**ncbp2 Nuclear cap-binding protein subunit 2, Danio rerio**

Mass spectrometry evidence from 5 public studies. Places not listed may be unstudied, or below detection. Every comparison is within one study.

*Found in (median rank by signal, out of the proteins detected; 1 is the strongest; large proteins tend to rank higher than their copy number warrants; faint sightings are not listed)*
  PAC2 cells: rank 1600 of 6400 (1 study)
  larva: rank 2000 of 6000 (1 study)
  larval trunk: rank 2700 of 6800 (1 study)
  sperm: rank 3200 of 4700 (1 study)
  embryo: rank 4600 of 7700 (1 study)